**SCN10A (Sodium channel protein type 10 subunit alpha), Homo sapiens**

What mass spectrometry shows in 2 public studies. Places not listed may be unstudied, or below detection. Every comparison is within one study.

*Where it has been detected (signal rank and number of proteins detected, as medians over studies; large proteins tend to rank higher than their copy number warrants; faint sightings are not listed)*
• colorectal tumor: rank 3500 of 10000 (1 study)

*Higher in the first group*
• 48 h after enzymatic dissociation vs undissociated monolayer, in human induced pluripotent stem cell-derived retinal pigment epithelium monolayers: 1.6x (n=3)

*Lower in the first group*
• 12 h after enzymatic dissociation vs undissociated monolayer, in human induced pluripotent stem cell-derived retinal pigment epithelium monolayers: 2x (n=3)